## Small molecules identified in a Milky Way chocolate bar by LC-MS/MS

A Milky Way candy bar, a commercial confection of milk chocolate coating over nougat and caramel, was extracted in ethanol and analysed by reversed-phase liquid chromatography with tandem mass spectrometry in positive ion mode. Compounds were named by matching their fragment spectra to reference libraries, so the list covers only a small share of what the bar contains.

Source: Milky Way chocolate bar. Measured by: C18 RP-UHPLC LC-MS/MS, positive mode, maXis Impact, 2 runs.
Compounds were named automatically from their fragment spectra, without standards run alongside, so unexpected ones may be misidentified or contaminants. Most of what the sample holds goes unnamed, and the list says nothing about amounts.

| name | runs found in |
| --- | --- |
| Glycerophosphocholine | 2/2 |
| Theobromine | 2/2 |
| Tryptophan | 2/2 |
| Phenylalanine | 1/2 |
| Riboflavin | 1/2 |

Theobromine is the main methylxanthine of cocoa and marks the chocolate component. Glycerophosphocholine and riboflavin are typical of milk, which the milk chocolate and nougat supply, and the free amino acids tryptophan and phenylalanine likely come from milk and cocoa ingredients.